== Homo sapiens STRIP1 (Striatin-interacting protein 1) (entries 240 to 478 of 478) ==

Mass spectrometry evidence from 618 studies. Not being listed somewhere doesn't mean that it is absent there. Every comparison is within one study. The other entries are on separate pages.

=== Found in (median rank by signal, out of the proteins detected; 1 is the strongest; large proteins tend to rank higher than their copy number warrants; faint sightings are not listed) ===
* brain microvascular endothelial cells; no. 2900 of 4900 (3 studies, 2800 to 3100)
* SUM159PT cells; no. 3300 of 6400 (2 studies, 2000 to 4700)
* breast; no. 3400 of 6600 (2 studies, 3300 to 3500)
* 293T cells; no. 3600 of 7600 (1 study)
* 293T cells (Homo sapiens with Severe acute respiratory syndrome coronavirus 2); no. 3700 of 7600 (1 study)
* OV81.2 cells; no. 3600 of 7200 (1 study)
* lung microvascular endothelial cells; no. 2800 of 4600 (1 study)
* temporal lobe; no. 2600 of 3800 (1 study)
* iPSC-derived astrocytes (Homo sapiens with JC polyomavirus); no. 3700 of 7600 (1 study)
* HAP1 cells; no. 3600 of 7100 (11 studies, middle half 3200 to 3800)
* HCT116 cells; no. 3500 of 6700 (18 studies, middle half 3200 to 3700)
* SNU-C5 cells (Homo sapiens with Escherichia coli); no. 4000 of 9100 (1 study)
* mobilized peripheral blood CD34+ cells; no. 3900 of 8300 (1 study)
* HFFF2 cells (Homo sapiens with Human betaherpesvirus 5); no. 3500 of 6800 (1 study)
* SK-N-BE(2) cells; no. 3500 of 6800 (2 studies, 3300 to 3700)
* A549-hACE2 cells; no. 3500 of 6700 (1 study)
* transplanted colon organoids; no. 3500 of 6700 (1 study)
* leukemic stem/progenitor cells; no. 3800 of 7800 (1 study)
* SK-MEL-28 cells; no. 4400 of 11000 (1 study)
* iPSC-derived myoblasts; no. 3200 of 5700 (1 study)
* MCF10A cells; no. 3600 of 7200 (5 studies, 2200 to 3800)
* HFF-1 cells; no. 3100 of 5400 (3 studies, 2400 to 3400)
* cervical squamous cell carcinoma cells; no. 3400 of 6300 (1 study)
* Huh7 cells (Homo sapiens with Severe acute respiratory syndrome coronavirus 2); no. 3800 of 7600 (1 study)
* N/TERT-1 keratinocytes; no. 3600 of 6900 (1 study)
* THP-1 cells; no. 3400 of 6100 (7 studies, 2600 to 4200)
* liver sinusoidal endothelial cells; no. 3600 of 6800 (1 study)
* A549-hACE2 cells (Homo sapiens with Severe acute respiratory syndrome coronavirus 2); no. 3500 of 6700 (1 study)
* SNU-C5 cells; no. 3900 of 8000 (1 study)
* Huh7 cells; no. 3800 of 7500 (8 studies, middle half 3500 to 4200)
* liver; no. 3600 of 7000 (2 studies, 3400 to 3900)
* astrocytes (Homo sapiens with Severe acute respiratory syndrome coronavirus 2); no. 3300 of 5600 (1 study)
* kidney tubulointerstitium; no. 3600 of 6800 (1 study)
* naive pluripotent stem cells; no. 2900 of 4300 (1 study)
* ERα-CALUX cells; no. 3000 of 4700 (1 study)
* SU.86.86 cells; no. 3900 of 7900 (1 study)
* HCC1937 cells; no. 2800 of 4100 (1 study)
* choroid plexus organoids; no. 3500 of 6300 (1 study)
* hippocampal graft (Homo sapiens with Mus musculus); no. 3800 of 7600 (1 study)
* ovarian tumor; no. 3800 of 7300 (3 studies, 3500 to 3800)
* intermediate monocytes; no. 2800 of 4100 (1 study)
* A549 cells; no. 3800 of 7300 (18 studies, middle half 3200 to 4400)
* HFF-1 cells (Homo sapiens with Human betaherpesvirus 5); no. 3200 of 5100 (1 study)
* JeKo-1 cells; no. 3300 of 5500 (1 study)
* cultured cancer cells; no. 4100 of 8300 (1 study)
* QBI-293 cells; no. 3700 of 7000 (1 study)
* SCC13 cells; no. 2900 of 4400 (1 study)
* MV4-11 cells; no. 3800 of 7400 (3 studies, 3800 to 4200)
* VCaP cells; no. 3800 of 7100 (1 study)
* Ishikawa cells; no. 3300 of 5400 (2 studies, 2700 to 3900)
* adrenal gland; no. 3700 of 6900 (2 studies)
* HaCaT cells; no. 4100 of 8400 (3 studies, 3300 to 4900)
* dental pulp stem cells; no. 3000 of 4400 (1 study)
* cardiac organoids; no. 3600 of 6600 (1 study)
* HEL cells; no. 3300 of 5500 (1 study)
* A549-ACE2 cells (Homo sapiens with Severe acute respiratory syndrome coronavirus 2); no. 3500 of 6000 (2 studies, 3100 to 3800)
* CD34+ hematopoietic stem/progenitor cells; no. 3700 of 7000 (1 study)
* oral squamous cell carcinoma; no. 3000 of 4600 (1 study)
* SET-2 cells; no. 3500 of 5900 (1 study)
* SW480 cells; no. 4100 of 8200 (4 studies, 2800 to 4600)
* AML cells; no. 3500 of 6000 (3 studies, 3100 to 4000)
* enteroids; no. 3600 of 6300 (1 study)
* AGS cells; no. 3300 of 5300 (3 studies, 2500 to 3300)
* HT-29 cells; no. 4100 of 8300 (4 studies, 3400 to 4500)
* A549-ACE2 cells; no. 3500 of 6000 (2 studies, 3200 to 3800)
* cholangiocytes; no. 3900 of 7500 (1 study)
* colon goblet cells; no. 3700 of 6800 (1 study)
* RC-K8 cells; no. 4000 of 7800 (1 study)
* Calu-3 cells; no. 3900 of 7400 (2 studies, 3400 to 4400)
* iPSC-derived cardiomyocyte differentiation culture; no. 3000 of 4400 (1 study)
* bronchial epithelial cells (Homo sapiens with Severe acute respiratory syndrome-related coronavirus); no. 3400 of 5400 (1 study)
* SNU-423 cells; no. 3700 of 6600 (1 study)
* Ewing sarcoma cells; no. 3900 of 7300 (1 study)
* MM.1S cells; no. 3800 of 6900 (4 studies, 3300 to 4500)
* prostate cancer organoids; no. 3900 of 7100 (1 study)
* SEM cells; no. 4100 of 8100 (1 study)
* OVCAR-3 cells; no. 4300 of 8700 (2 studies, 3800 to 4800)
* UM-UC-3 cells; no. 3300 of 5200 (1 study)
* pancreatic tumor; no. 4200 of 8200 (2 studies, 3900 to 4500)
* HFFF-TERT fibroblasts; no. 3800 of 6900 (2 studies, 3600 to 4000)
* NB4 cells; no. 3200 of 4900 (2 studies, 2400 to 4100)
* Hep3B2.1-7 cells; no. 3800 of 6600 (1 study)
* astrocytes (Homo sapiens with Human immunodeficiency virus 1 with Severe acute respiratory syndrome coronavirus 2); no. 3500 of 5600 (1 study)
* Caco-2 cells; no. 3900 of 7100 (2 studies, 3600 to 4200)
* U-87 MG cells; no. 4000 of 7400 (3 studies, 660 to 4700)
* CD4+ CAR-T cells; no. 3300 of 5100 (1 study)
* NT2-D1 cells; no. 3200 of 4800 (1 study)
* Ramos cells; no. 3800 of 6700 (2 studies, 3700 to 3900)
* HMC3 cells; no. 4200 of 8100 (2 studies)
* iPSC-derived midbrain dopaminergic neurons; no. 3800 of 6800 (2 studies, 3700 to 4000)
* HFFF-TERT fibroblasts (Homo sapiens with Vaccinia virus); no. 3900 of 6900 (2 studies, 3600 to 4200)
* NCI-H2030 cells; no. 3500 of 5600 (2 studies, 3500 to 3600)
* U937 cells; no. 3900 of 6800 (2 studies, 3800 to 4000)
* KYSE-270 cells; no. 4300 of 8300 (1 study)
* HEL92.1.7 cells; no. 3600 of 5800 (1 study)
* colon; no. 3500 of 5600 (2 studies, 2400 to 4700)
* KM12L4a cells; no. 3500 of 5600 (1 study)
* articular chondrocytes; no. 4000 of 7200 (1 study)
* bronchial epithelial cells; no. 3500 of 5500 (1 study)
* PSN1 cells; no. 4500 of 8900 (1 study)
* LS180 cells; no. 4900 of 11000 (1 study)
* Panc-1 cells; no. 3800 of 6600 (5 studies, 2700 to 4800)
* peripheral blood leukemia cells; no. 3500 of 5600 (3 studies, 2800 to 3600)
* OECM-1 cells; no. 3900 of 6700 (1 study)
* metastatic pancreatic ductal adenocarcinoma tumor; no. 4000 of 7000 (1 study)
* kidney; no. 3500 of 5400 (2 studies, 2900 to 4100)
* ovarian clear cell carcinoma cells; no. 3700 of 6100 (1 study)
* UT-7 cells; no. 3700 of 5900 (1 study)
* GSC456 glioblastoma stem cells; no. 4000 of 7000 (1 study)
* A431 cells; no. 4300 of 8000 (2 studies, 3700 to 4900)
* SW620 cells; no. 4300 of 7900 (1 study)
* melanoma; no. 4100 of 7400 (2 studies, 4100 to 4200)
* microglia; no. 4100 of 7200 (1 study)
* umbilical vein endothelial cells; no. 3800 of 6200 (2 studies, 3500 to 4100)
* colon organoids; no. 4200 of 7500 (1 study)
* CaOV3 cells; no. 3400 of 5000 (1 study)
* left ventricle; no. 4000 of 6700 (2 studies, 3500 to 4500)
* U1 cells (Homo sapiens with Human immunodeficiency virus 1); no. 3900 of 6400 (1 study)
* H441 cells; no. 4300 of 7700 (2 studies)
* A549 cells (Homo sapiens with Human adenovirus C serotype 5); no. 3700 of 5600 (1 study)
* OE33 cells; no. 3600 of 5500 (1 study)
* telencephalic organoids; no. 3800 of 5900 (1 study)
* A549-ACE2 cells (Homo sapiens with Severe acute respiratory syndrome-related coronavirus); no. 3700 of 5700 (1 study)
* Caco-2 cells (Homo sapiens with Severe acute respiratory syndrome coronavirus 2); no. 4300 of 7400 (1 study)
* PNT1A cells; no. 3600 of 5300 (1 study)
* white matter; no. 4200 of 6900 (1 study)
* germinal vesicle oocytes; no. 3900 of 6000 (1 study)
* T-REx-293 cells; no. 4800 of 8900 (1 study)
* PL-21 cells; no. 3800 of 5700 (1 study)
* Kasumi-1 cells; no. 3900 of 5900 (1 study)
* KG-1a cells; no. 3900 of 6000 (1 study)
* induced hepatocytes; no. 3900 of 5900 (1 study)
* KM12C cells; no. 4200 of 6800 (1 study)
* LNCaP AI cells; no. 4200 of 6700 (1 study)
* RS4;11 cells; no. 3900 of 5800 (1 study)
* GAMG cells; no. 4300 of 7000 (2 studies)
* MEL202 R625G-DEG cells; no. 4600 of 7900 (1 study)
* pericytes (Homo sapiens with Human immunodeficiency virus 1 with Severe acute respiratory syndrome coronavirus 2); no. 4200 of 6500 (1 study)
* OV231 cells; no. 4400 of 7200 (1 study)
* 2-cell embryo; no. 4000 of 6100 (1 study)
* tumor pericytes; no. 3900 of 5600 (1 study)
* pericytes (Homo sapiens with Severe acute respiratory syndrome coronavirus 2); no. 4200 of 6500 (1 study)
* T-ALL cells; no. 4500 of 7500 (1 study)
* Flp-In T-REx 293 cells; no. 4800 of 8300 (1 study)
* OPM-2 cells; no. 4700 of 8100 (1 study)
* jejunal enterocytes; no. 4200 of 6200 (1 study)
* gastric cancer cell lines; no. 4600 of 7500 (1 study)
* RKO cells; no. 4600 of 7300 (3 studies, 4400 to 4900)
* OCI-AML3 cells; no. 4200 of 6000 (1 study)
* EA.hy926 cells; no. 4800 of 7900 (2 studies, 3800 to 5800)
* jejunal mucosa; no. 4500 of 6400 (1 study)
* KM12SM cells; no. 4700 of 6700 (1 study)
* HMy2.C1R cells; no. 5100 of 7700 (1 study)
* MD55A3 cells; no. 5200 of 7700 (1 study)
* mammary xenograft tumor (Homo sapiens with Mus musculus); no. 5400 of 8100 (1 study)
* BLM cells; no. 5300 of 7700 (1 study)

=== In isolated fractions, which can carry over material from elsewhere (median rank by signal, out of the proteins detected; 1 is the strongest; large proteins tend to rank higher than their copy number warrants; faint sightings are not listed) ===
* HEK293T cells, REEP5-positive ER membrane vesicles; no. 470 of 3700 (1 study)
* HEK293T cells, microsomes; no. 670 of 6400 (1 study)
* cerebral cortex, sarkosyl-insoluble fraction; no. 410 of 1800 (1 study)
* fetal cortex cerebroids, insoluble extracellular matrix fraction; no. 560 of 2500 (1 study)
* T128 cells, cell surface; no. 720 of 2800 (1 study)
* fibroblasts, cytosol; no. 1300 of 6100 (1 study)
* fibroblasts, cytosol (Homo sapiens with Murine respirovirus); no. 1400 of 5900 (1 study)
* foreskin fibroblasts, cytoplasm; no. 1500 of 5900 (1 study)

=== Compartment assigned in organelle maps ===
* cytosol, including cytoskeleton; HCC827 cells, NCI-H322 cells, U251 cells

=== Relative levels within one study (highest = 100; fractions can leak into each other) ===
* induced pluripotent stem cells 100, HT-29 cells 58, RKO cells 52
* COR-L24 cells 100, TT cells 58, SU.86.86 cells 49, KYSE-270 cells 35
* SNU-387 cells 100, HLE cells 99, HepG2 cells 87, HLF cells 87, down to HuH-1 cells 41
* HPAC cells 100, MIA PaCa-2 cells 43, PANC-1 cells 25, SW1990 cells 22, down to AsPC-1 cells 7
* HLE cells 100, SNU-387 cells 99, HepG2 cells 88, HLF cells 87, down to HuH-1 cells 42
* MOLM-16 cells 100, NOMO-1 cells 45, K562 cells 41
* fractions of HEK293T cells: REEP5-positive ER membrane vesicles 100, microsomes 76, whole 28

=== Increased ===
* neoplastic parenchyma vs histologically healthy acinar parenchyma — microdissected parenchymal regions of pancreas from pancreatic ductal adenocarcinoma patients — 2.7-fold (n=9)
* day 6 vs day 0 of neuronal differentiation — H9 human embryonic stem cells differentiating into induced neurons by NGN2 induction — 1.3-fold (n=2)
* day 8 vs day 0 of neuronal differentiation — H9 human embryonic stem cells differentiating into induced neurons by NGN2 induction — 1.6-fold (n=2)
* day 10 vs day 0 of neuronal differentiation — H9 human embryonic stem cells differentiating into induced neurons by NGN2 induction — 1.7-fold (n=2)
* day 12 vs day 0 of neuronal differentiation — H9 human embryonic stem cells differentiating into induced neurons by NGN2 induction — 1.5-fold (n=2)
* day 7 of neuronal induction vs undifferentiated iPSCs — human iPSC-derived cells carrying doxycycline-inducible NGN2, cultured feeder-free — 1.6-fold (n=3)
* day 14 of neuronal induction vs undifferentiated iPSCs — human iPSC-derived cells carrying doxycycline-inducible NGN2, cultured feeder-free — 1.7-fold (n=3)
* day 10 of neuronal differentiation vs undifferentiated iPSCs — human KOLF2.1J iPSCs differentiated into neurons in culture — 1.5-fold (n=5)
* day 14 of neuronal differentiation vs undifferentiated iPSCs — human KOLF2.1J iPSCs differentiated into neurons in culture — 1.6-fold (n=5)
* day 21 of neuronal differentiation vs undifferentiated iPSCs — human KOLF2.1J iPSCs differentiated into neurons in culture — 1.6-fold (n=5)
* day 28 of neuronal differentiation vs undifferentiated iPSCs — human KOLF2.1J iPSCs differentiated into neurons in culture — 1.5-fold (n=5)
* differentiation day 4 (96 h) vs proliferating myoblasts (day -1) — immortalized human KM155C25 skeletal muscle satellite cells — 1.3-fold (n=3)
* day 15 of differentiation vs day 0, wild type — human LUHMES cells differentiated towards neurons in culture — 2-fold (n=3)
* STAU1 knockdown vs control — human RD embryonal rhabdomyosarcoma cells — 1.5-fold (n=3)
* day 8 vs day 0 of neuronal induction, 2D culture — human ReNcell neural stem cells differentiated into neurons — 1.4-fold (n=2)
* day 18 vs day 0 of neuronal induction, 3D culture — human ReNcell neural stem cells differentiated into neurons — 1.4-fold (n=2)
* differentiated vs undifferentiated, wild type — human SH-SY5Y neuroblastoma cells — 2.5-fold (n=3)
* retinoic acid in 3% FBS for 6 days vs undifferentiated — human SH-SY5Y neuroblastoma cells — 1.7-fold (n=3)
* aging vs control — human WI-38 fibroblast cells — 1.4-fold

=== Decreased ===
* HIV-1 and SARS-CoV-2 co-infection vs mock — primary human brain astrocytes cultured from healthy cortical tissue — 1.4-fold (n=3)
* EBV infection (2 days) vs uninfected — primary B cells isolated from human peripheral blood and cultured — 1.4-fold (n=3)
* EBV infection (4 days) vs uninfected — primary B cells isolated from human peripheral blood and cultured — 2-fold (n=3)
* EBV infection (7 days) vs uninfected — primary B cells isolated from human peripheral blood and cultured — 2.2-fold (n=3)
* EBV infection (14 days) vs uninfected — primary B cells isolated from human peripheral blood and cultured — 2.2-fold (n=3)
* EBV infection (28 days) vs uninfected — primary B cells isolated from human peripheral blood and cultured — 2.1-fold (n=3)
* 12 h after BCR stimulation vs before stimulation — primary chronic lymphocytic leukemia B cells from peripheral blood of patients, cultured ex vivo — 1.5-fold (n=6)
* ATP5MG-tFT vs ILE-Deg-tFT expression — human HEK293 Flp-In T-REx cells — 1.6-fold (n=4)
* iPSC 201B7 vs parental dermal fibroblasts — human induced pluripotent stem cells 201B7 vs human dermal fibroblasts HDF1388 in culture — 1.5-fold (n=3)
* day 60 vs day 5 of maturation, wild type — human iPSC-derived cardiomyocytes — 4.1-fold (n=3)
* day 17 of differentiation vs day 0 iPSCs — human Ff-I01 iPSCs differentiated into hepatocyte-like cells in 2D culture — 1.5-fold (n=2)
* 100 nM crenolanib vs DMSO control — human MOLM-14 acute myeloid leukemia cells — 1.4-fold (n=3)
* crenolanib plus HPI-1 combination vs DMSO control — human MOLM-14 acute myeloid leukemia cells — 1.8-fold (n=3)

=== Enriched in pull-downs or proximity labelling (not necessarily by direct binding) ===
* RAF1-TurboID vs GFP-TurboID, both in full medium — streptavidin pull-downs of biotinylated proteins from human cells with doxycycline-inducible TurboID fusions — 2-fold (n=3)
* RAF1 catalytic domain-TurboID vs GFP-TurboID, both in full medium — streptavidin pull-downs of biotinylated proteins from human cells with doxycycline-inducible TurboID fusions — 3.8-fold (n=3)
* RAF1 catalytic domain-TurboID vs GFP-TurboID, both amino acid starved for 30 min — streptavidin pull-downs of biotinylated proteins from human cells with doxycycline-inducible TurboID fusions — 2.5-fold (n=3)
* anti-CCT3 IP vs mock IgG IP, cytoplasmic fraction — pull-downs from the cytoplasmic fraction of DSP-crosslinked human HEK293-F cells — quantified only in cytoplasm CCT3 (n=4)
* MAP4K4-BioID2 (C-terminal fusion) pull-down vs BioID2 alone — streptavidin pull-downs of biotinylated proteins from human HEK-293T cells expressing BioID2 — 23-fold (n=3)
* BioID2-MAP4K4 (N-terminal fusion) pull-down vs BioID2 alone — streptavidin pull-downs of biotinylated proteins from human HEK-293T cells expressing BioID2 — 11-fold (n=3)
* BirA-YAP pull-down vs BirA empty — streptavidin BioID pull-downs from human LX-2 hepatic stellate cells — quantified only in BirA-YAP (n=3)
* FLAG-GFP PPP2R1A pull-down vs FLAG-GFP alone — FLAG-GFP tandem affinity purifications from human MCF10A cells — quantified only in MCF10A PPP2R1A (n=3)
* FLAG-GFP PPP2R1A pull-down vs FLAG-GFP alone — FLAG-GFP tandem affinity purifications from human MDA-MB-231 cells — quantified only in MDA PPP2R1A (n=3)

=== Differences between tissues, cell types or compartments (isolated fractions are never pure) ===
* nucleus vs cytosol, resting cells — Homo sapiens CD4+ T cells — 2.8-fold higher (n=3)
* isolated cerebral vessels vs bulk cortical tissue — cortical brain tissue of healthy adult humans — 2.1-fold higher (n=4)
* nuclear fraction vs cytoplasmic fraction — Homo sapiens HEK293F cells — 1.7-fold lower (n=4)
* microsomes vs cell lysate — human HEK293T cells expressing cleavable epitope-tagged REEP5 — 2.5-fold higher (n=3)
* HT-29 cells vs iPSCs — Homo sapiens — 1.7-fold lower (n=3)
* nucleus vs whole cell input — human neural stem cells — 1.6-fold lower (n=4)
* nucleus vs cytosol — human neural stem cells — 2-fold lower (n=4)
* RKO cells vs iPSCs — Homo sapiens — 1.9-fold lower (n=3)

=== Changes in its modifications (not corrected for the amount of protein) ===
* S335 phosphorylation (Q5VSL9): CRP-XL (10 µg/ml, 5 min) vs resting — washed blood platelets from healthy adult volunteers — 1.6-fold lower (n=5)
* S335 phosphorylation (Q5VSL9): okadaic acid vs untreated — human retinal pigment epithelial cells — 1.4-fold lower (n=3)
* S335 phosphorylation (Q5VSL9): DYRK1A(WT)-SFB overexpression vs parental — human RPE-1 retinal pigment epithelial cells — 1.4-fold higher (n=4)
* S335 phosphorylation (Q5VSL9): kinase-dead DYRK1A(K188R)-SFB vs wild-type DYRK1A-SFB overexpression — human RPE-1 retinal pigment epithelial cells — 1.4-fold lower (n=4)
* S390 phosphorylation (Q5VSL9): copanlisib plus subasumstat (24 h) vs vehicle control (24 h) — human pancreatic ductal adenocarcinoma cells — 1.6-fold higher (n=3)
* S59 phosphorylation (Q5VSL9): hypoxia and glucose deprivation vs normoxia and glucose-replete — human 5637 bladder cancer cells — 3.2-fold lower (n=3)
* S59 phosphorylation (Q5VSL9): hydrocortisone (2.75 µM, 48 h) vs vehicle — human H1944 lung adenocarcinoma cells grown after hormone deprivation — 3.3-fold lower (n=3)
* S59 phosphorylation (Q5VSL9): 2 µM rosiglitazone vs solvent control — differentiated human SGBS adipocytes at day 12 — 4.7-fold higher (n=4)
* S59 phosphorylation (Q5VSL9): hypoxia and glucose deprivation vs normoxia and glucose-replete — human T24 bladder cancer cells — 2.4-fold lower (n=3)
* S63 phosphorylation (Q5VSL9): 30 min anti-IgM stimulation vs unstimulated, both with DMSO solvent — human BL-2 Burkitt lymphoma cells — 1.6-fold higher (n=2)
* S63 phosphorylation (Q5VSL9): MRTX1257 (24 h) vs DMSO — human NCI-H358 lung cancer cells — 2.4-fold lower (n=4)
* S63 phosphorylation (Q5VSL9): MRTX1257 (24 h) vs DMSO — human MIA PaCa-2 pancreatic cancer cells — 1.5-fold lower (n=4)
* S63 phosphorylation (Q5VSL9): MRTX1257 (24 h) vs DMSO — human SW837 colorectal cancer cells — 2-fold lower (n=4)
* S63 phosphorylation (Q5VSL9): MRTX1257 (72 h) vs DMSO — human SW837 colorectal cancer cells — 1.5-fold lower (n=4)
* S65 phosphorylation (Q5VSL9): 30 min anti-IgM stimulation vs unstimulated, both with DMSO solvent — human BL-2 Burkitt lymphoma cells — 1.4-fold higher (n=2)
* Y373 phosphotyrosine (Q5VSL9): BTK L528W vs wild-type BTK, both DMSO-treated — human TMD8 lymphoma cells expressing BTK — 1.4-fold higher (n=2)
* Y373 phosphotyrosine (Q5VSL9): pirtobrutinib vs DMSO in wild-type BTK cells — human TMD8 lymphoma cells expressing BTK — 1.9-fold higher (n=2)
* Y373 phosphotyrosine (Q5VSL9): pirtobrutinib vs DMSO in BTK L528W cells — human TMD8 lymphoma cells expressing BTK — 1.3-fold higher (n=3)